Title: l(2)k04810, lysozyme, Drosophila melanogaster [Q7JYZ0]

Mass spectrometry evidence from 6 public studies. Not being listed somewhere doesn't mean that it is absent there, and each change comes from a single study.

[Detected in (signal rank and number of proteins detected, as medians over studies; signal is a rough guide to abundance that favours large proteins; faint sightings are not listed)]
  head [#1400 of 5300 (3 studies, 250 to 3000)]
  prepupa [#4400 of 6900 (1 study)]

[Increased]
  salm knockdown vs wild type [indirect flight muscles of adult Drosophila melanogaster]: 2.4× (n=2)

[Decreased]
  heterozygous dilp1 mutation vs mtDNA mutator alone [whole third instar Drosophila melanogaster larvae]: 1.5× (n=4)